== Targeted metabolites (negative-ion panel) in culture medium of vehicle-treated human BT-474 breast cancer cells ==

BT-474 breast cancer cells were cultured in RPMI-1640 with dialysed serum and treated with the DMSO vehicle for 24 h. The spent medium was extracted with methanol and analysed with a targeted HILIC tandem mass spectrometry panel in negative-ion mode.

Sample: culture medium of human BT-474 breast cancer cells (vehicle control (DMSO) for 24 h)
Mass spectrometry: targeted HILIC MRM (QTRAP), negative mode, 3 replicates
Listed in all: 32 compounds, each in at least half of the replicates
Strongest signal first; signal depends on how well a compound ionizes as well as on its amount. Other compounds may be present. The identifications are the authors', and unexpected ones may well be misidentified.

Glucose; Arginine; Glutamic acid; Cystine; Aspartic acid; Phenylalanine; Asparagine; Palmitic acid; Citric acid; 2-Oxoglutaric acid; myo-Inositol; Lactic acid; Pyruvic acid; Alanine; Formic acid; Propionic acid: detected in 2 of 3; Malic acid.
Myristic acid; Folic acid; Palmitoleic acid; Taurine; Succinic acid; Stearic acid; Uric acid; Citrulline; Fumaric acid; Cysteine; Riboflavin; FAD; Palmitoyl-CoA; Oleoyl-CoA; NADH.

Glucose, arginine, glutamic acid, cystine and aspartic acid lead the list, all major ingredients of RPMI-1640. Lactic and pyruvic acids, which cells release, are also detected.